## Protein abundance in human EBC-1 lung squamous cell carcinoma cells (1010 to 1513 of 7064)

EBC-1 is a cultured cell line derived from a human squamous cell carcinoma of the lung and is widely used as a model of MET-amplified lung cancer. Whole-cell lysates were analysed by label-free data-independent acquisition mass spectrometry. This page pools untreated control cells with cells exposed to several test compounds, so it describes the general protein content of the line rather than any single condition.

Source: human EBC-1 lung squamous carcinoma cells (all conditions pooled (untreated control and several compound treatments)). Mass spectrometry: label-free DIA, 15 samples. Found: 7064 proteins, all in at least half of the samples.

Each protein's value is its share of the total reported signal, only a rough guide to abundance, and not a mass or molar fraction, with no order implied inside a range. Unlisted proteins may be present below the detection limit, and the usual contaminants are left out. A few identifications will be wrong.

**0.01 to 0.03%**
ABCF1; ACAD9; ACOT7; ACOT9; ACTL6A; ADRM1; AIFM1; AIMP2; AK4; ALDH3A1; ALDH9A1; AP1B1; API5; ARFGEF2; ARFIP1; ARL6IP5; ARMC10.
ARPC2; ARPC4; ARPC5; ARPC5L; ASAH1; ASF1A; ASPH; ATAD1; ATL3; ATP5F1C; ATP5F1EP2; ATP5MG; ATP5MK; ATP5PB; ATP6V1B2; ATP6V1E1; ATP6V1F.
ATP6V1G1; BAG2; BAG6; BCAR1; BCCIP; BID; BLMH; BOLA2; BZW2; CACYBP; CAND1; CAPRIN1; CAVIN1; CBR3; CBX5; CCDC124; CCDC47.
CCDC6; CCDC86; CCNC; CCNK; CDC5L; CDK1; CDKN1B; CETN2; CFDP1; CGAS; CHCHD2; CHCHD3; CHMP1A; CHMP4A; CHP1; CHTF8; CISD1.
CISD2; CLIC4; CLINT1; CLNS1A; CLPB; CLPP; CLPX; CLTB; COG1; COPA; COPB2; COPE; COPS2; COPS4; COPZ1; COX17; COX8A.
CPNE1; CPNE3; CPSF7; CPT1A; CRYBG1; CRYZ; CSTF2; CTDSPL2; CTSL; CWC15; CWC27; CYSRT1; CZIB; DCPS; DDB1; DDOST; DDT.
DDX19A; DDX46; DDX6; DECR1; DFFA; DHCR7; DHRS7; DHX15; DIAPH1; DLAT; DLG3; DNAJB11; DNAJC8; DNM1L; DNPH1; DPM1; DPM3.
DR1; DUSP3; DYNC1LI2; EBNA1BP2; ECE1; ECH1; ECI1; EEPD1; EGFR; EGLN1; EIF1; EIF2A; EIF3CL; EIF3G; EIF3H; EIF3I; EIF3K.
EIF3L; EIF4A2; EIF4A3; EIF4EBP1; EIF4G2; EIF5; EMC8; EPRS1; ERGIC3; ERLIN2; ESYT1; ESYT2; ETF1; ETFDH; FADD; FAM111A; FAM120A.
FAM98A; FGD4; FKBP2; FLNC; FLYWCH2; FN3KRP; FXR1; GARS1; GCN1; GDI1; GGCT; GGH; GIGYF2; GNA13; GNAI2; GNAI3; GNAS.
GNG5; GNL3; GNS; GOLM1; GOT1; GPD2; GPHN; GPS1; GPX1; GRHPR; GRN; GRPEL1; GRSF1; GSR; GSS; GTF2F2; GTPBP4.
HACD3; HADH; HEL-176; HEXA; HIBADH; HINT2; HMGN1; HMOX2; HS2ST1; HSD17B12; HSDL2; IARS1; IDH3A; IDH3B; ILKAP; INTS7; IPO5.
IPO7; IST1; ITGB4; ITPR3; JPT1; KDSR; KIF27; KIFC1; KLC2; KPNA2; KPNA4; KPNA6; KRAS; KYNU; LAMP2; LANCL1; LAP3.
LARP1; LBR; LIMA1; LIN7C; LPP; LRBA; LRPAP1; LRRFIP2; LSG1; LSM3; LUC7L3; MAD1L1; MAGOH; MAP2K3; MAPK1; MB; MCCC2.
MCTS1; MDC1; MEAK7; METAP1; METAP2; MGRN1; MGST1; MICOS10; MKI67; MRE11; MRPL1; MRPL19; MRPL37; MRPL4; MRPL40; MRPL45; MRPL50.
MRPL57; MRPS23; MRPS27; MRPS28; MRPS31; MRPS34; MRTO4; MTA2; MVP; MYBBP1A; MYH15; MYO5A; MYO6; NAA10; NAA50; NAE1; NAPA.
NCBP1; NDRG1; NDRG3; NDUFA10; NDUFA5; NDUFB10; NDUFB4; NDUFB6; NDUFC2; NDUFS1; NDUFS5; NHERF1; NIPSNAP1; NIT2; NOP56; NSDHL; NUCKS1.
NUDCD1; NUDT5; NUP155; NUP62; NUP93; NUP98; OCIAD2; OGDH; OXSR1; P4HA1; PABPC4; PABPN1; PACSIN2; PCF11; PDCD5; PEG10; PFDN1.
PFN2; PHPT1; PI4K2A; PIAS1; PIGS; PITRM1; PKP3; PLOD3; PLS1; PML; PNP; PNPO; POF1B; POFUT1; POLD2; POLE3; POLR2H.
PON2; POR; PPA2; PPID; PPM1A; PPME1; PPP1R12A; PPP2CA; PPP2R5D; PPT1; PREB; PRKAR1B; PRKCI; PRKRIP1; PRPF6; PRPSAP2; PRRC2C.
PSMB3; PSMB6; PSMB9; PSMD1; PSMD12; PSMD14; PSMD3; PSMD6; PSPH; PTBP2; PTK2; PTPN11; PUS7; PYGB; Q8IWP6 (Tubulin beta chain); QARS1; RAB14.
RAB1A; RAB21; RAC2; RAD51AP1; RAE1; RANBP2; RBM12; RBM17; RBM4; RCOR1; RDX; RECQL; RELA; REXO4; RNF113A; RNPEP; RPA3.
RPL13A; RPL26; RPL35; RPRD1B; RPS6KA1; RPTOR; RTRAF; S100A13; SAFB; SARS1; SART1; SART3; SBDS; SCARB2; SCIN; SCO1; SDCBP.
SDHA; SEC16A; SEC22B; SF3A2; SF3B1; SF3B5; SFXN3; SGTA; SH3BGRL; SH3KBP1; SLC12A7; SLC16A3; SLC25A1; SLC25A6; SLC2A1; SLK; SLTM.
SMARCA5; SMARCD2; SMARCE1; SMC1A; SMC3; SMC4; SNRNP200; SNRPA1; SNRPB2; SNRPF; SNX12; SPCS2; SPCS3; SPECC1; SPTBN2; SQSTM1; SRM.
SRSF10; SRSF11; SRSF4; STAM; STK24; STK26; STRIP1; SUN1; SUPT16H; SYNE2; SYNGR2; TAPBP; TARS1; TBC1D15; TBC1D5; TBL1XR1; TCERG1.
TECR; THOP1; THYN1; TIA1; TIMM8B; TJP2; TLN1; TMED7; TMEM33; TMEM43; TMEM87A; TMX1; TNFAIP2; TNKS1BP1; TNPO1; TNS3; TOMM40.
TOR1AIP1; TPMT; TPR; TRA2A; TRAPPC12; TRIM25; TRIP6; TRIR; TRMT112; TTLL12; TUBB2A; TWF1; TXNDC12; UBA3; UBE2H; UBE2K; UBE2Z.
UBE3A; UBFD1; UBR4; UBR5; UBTF; UBXN4; UCHL3; UFC1; UMPS; UNG; USO1; UTRN; VAMP3; VASP; VBP1; VMA21; VPS11.
VTA1; WBP11; XIRP2; YARS1; YES1; YLPM1; ZC3H14; ZC3H18; ZNF326; ZNF428; ZNG1B.